Title: SBE22 Protein SBE22 in Saccharomyces cerevisiae [P38814]

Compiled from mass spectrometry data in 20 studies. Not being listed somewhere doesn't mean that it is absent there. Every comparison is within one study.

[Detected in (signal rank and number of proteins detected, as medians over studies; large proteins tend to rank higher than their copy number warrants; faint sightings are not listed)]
  cultured cells; #2300 of 3800 (10 studies, middle half 2100 to 2500)

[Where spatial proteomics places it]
  cytosol; yeast cells

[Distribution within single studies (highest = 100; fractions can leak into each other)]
  fractions of cultured cells: 30 kDa filter retentate 100, 50 kDa filter retentate 44, 100 kDa filter retentate 28

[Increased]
  nitrogen limitation (C/N 30) vs carbon limitation [Saccharomyces cerevisiae chemostat cultures at dilution rate 0.2 per hour]: 1.4x (n=2)
  nitrogen limitation (C/N 50) vs carbon limitation [Saccharomyces cerevisiae chemostat cultures at dilution rate 0.2 per hour]: 1.5x (n=2)

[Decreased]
  tunicamycin (4 h) vs untreated, in rpn4 deletion cells [wild-type Saccharomyces cerevisiae cells grown in SCD medium]: 2.6x (n=4)
  46 °C for 30 min vs 25 °C [soluble fraction of Saccharomyces cerevisiae cultures]: 2.8x (n=3)
  ups1Δ vs wild type [Saccharomyces cerevisiae cells grown in synthetic complete glucose medium]: 1.9x (n=4)
  Zeocin vs untreated, in wild-type cells [chromatin fraction of alpha-factor G1-arrested Saccharomyces cerevisiae cells]: 1.4x (n=3)
  atg13 pho81 double deletion vs wild type, both under nitrogen starvation [Saccharomyces cerevisiae W303-derived yeast cells]: quantified only in WT N-starved (n=3)
  desiccated and rehydrated soluble fraction vs total lysate [clarified lysate of Saccharomyces cerevisiae BY4742 cells from log-phase culture]: 1.6x (n=3)
  8 mM DTT (2 h) vs untreated [whole-cell homogenate of Saccharomyces cerevisiae (strain SSY122) cells grown in SCD medium]: quantified only in untreated (n=3)

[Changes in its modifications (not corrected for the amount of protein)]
  S118 phosphorylation (P38814): nitrogen starvation vs exponential growth, wild type [Saccharomyces cerevisiae wild-type cells grown in synthetic dextrose complete medium]: 1.7x lower (n=6)
  S178 phosphorylation (P38814): rapamycin for 1 h vs untreated, in npr1 deletion cells [Saccharomyces cerevisiae cells grown in synthetic dextrose complete medium]: 1.7x higher (n=3)
  S180 phosphorylation (P38814): rim15 deletion vs wild type, both treated with rapamycin for 1 h [Saccharomyces cerevisiae cells grown in synthetic dextrose complete medium]: 4.1x lower (n=3)
  S180 phosphorylation (P38814): 8 days of starvation vs exponential growth, both untreated [Saccharomyces cerevisiae cells grown in SD medium]: quantified only in exponential untreated (n=3)
  S180 phosphorylation (P38814): heat shock vs exponential growth, both untreated [Saccharomyces cerevisiae cells grown in SD medium]: 3.4x lower (n=3)
  S199 phosphorylation (P38814): nitrogen starvation vs exponential growth, wild type [Saccharomyces cerevisiae wild-type cells grown in synthetic dextrose complete medium]: 1.9x lower (n=6)
  S227 phosphorylation (P38814): nitrogen starvation vs exponential growth, wild type [Saccharomyces cerevisiae wild-type cells grown in synthetic dextrose complete medium]: 3.3x lower (n=6)
  S229 phosphorylation (P38814): rapamycin for 1 h vs untreated, in npr1 deletion cells [Saccharomyces cerevisiae cells grown in synthetic dextrose complete medium]: 1.6x lower (n=3)
  S229 phosphorylation (P38814): nitrogen starvation vs exponential growth, wild type [Saccharomyces cerevisiae wild-type cells grown in synthetic dextrose complete medium]: 3x lower (n=6)
  S230 phosphorylation (P38814): nitrogen starvation vs exponential growth, wild type [Saccharomyces cerevisiae wild-type cells grown in synthetic dextrose complete medium]: 2x lower (n=6)
  S234 phosphorylation (P38814): nitrogen starvation vs exponential growth, wild type [Saccharomyces cerevisiae wild-type cells grown in synthetic dextrose complete medium]: 4.7x lower (n=6)
  S242 phosphorylation (P38814): nitrogen starvation vs exponential growth, wild type [Saccharomyces cerevisiae wild-type cells grown in synthetic dextrose complete medium]: 1.9x lower (n=6)
  S242 phosphorylation (P38814): starvation vs exponential growth [Saccharomyces cerevisiae BY4741 cells]: 5.2x lower (n=2)
  S305 phosphorylation (P38814): rapamycin for 1 h vs untreated, in npr1 deletion cells [Saccharomyces cerevisiae cells grown in synthetic dextrose complete medium]: 1.8x lower (n=3)
  S305 phosphorylation (P38814): nitrogen starvation vs exponential growth, wild type [Saccharomyces cerevisiae wild-type cells grown in synthetic dextrose complete medium]: 4.7x lower (n=6)
  S305 phosphorylation (P38814): starvation vs exponential growth [Saccharomyces cerevisiae BY4741 cells]: 4.3x higher (n=2)
  S45 phosphorylation (P38814): 8 days of starvation vs exponential growth, both untreated [Saccharomyces cerevisiae cells grown in SD medium]: 2.2x higher (n=3)
  S45 phosphorylation (P38814): nitrogen starvation vs exponential growth, wild type [Saccharomyces cerevisiae wild-type cells grown in synthetic dextrose complete medium]: 1.8x lower (n=6)
  S45 phosphorylation (P38814): starvation vs exponential growth [Saccharomyces cerevisiae BY4741 cells]: 3.6x higher (n=2)
  S517 phosphorylation (P38814): rapamycin for 1 h vs untreated, in npr1 deletion cells [Saccharomyces cerevisiae cells grown in synthetic dextrose complete medium]: 1.5x lower (n=3)
  S517 phosphorylation (P38814): 8 days of starvation vs exponential growth, both untreated [Saccharomyces cerevisiae cells grown in SD medium]: 2.7x lower (n=3)
  S517 phosphorylation (P38814): heat shock vs exponential growth, both untreated [Saccharomyces cerevisiae cells grown in SD medium]: 3x lower (n=3)
  S517 phosphorylation (P38814): nitrogen starvation vs exponential growth, wild type [Saccharomyces cerevisiae wild-type cells grown in synthetic dextrose complete medium]: 3.6x lower (n=6)
  S517 phosphorylation (P38814): starvation vs exponential growth [Saccharomyces cerevisiae BY4741 cells]: 1.6x higher (n=2)
  T183 phosphorylation (P38814): rim15 deletion vs wild type, both treated with rapamycin for 1 h [Saccharomyces cerevisiae cells grown in synthetic dextrose complete medium]: 3.8x lower (n=3)
  T183 phosphorylation (P38814): nitrogen starvation vs exponential growth, wild type [Saccharomyces cerevisiae wild-type cells grown in synthetic dextrose complete medium]: 1.6x lower (n=6)
  T293 phosphorylation (P38814): nitrogen starvation vs exponential growth, wild type [Saccharomyces cerevisiae wild-type cells grown in synthetic dextrose complete medium]: 1.8x lower (n=6)
  T48 phosphorylation (P38814): nitrogen starvation vs exponential growth, wild type [Saccharomyces cerevisiae wild-type cells grown in synthetic dextrose complete medium]: 2.5x lower (n=6)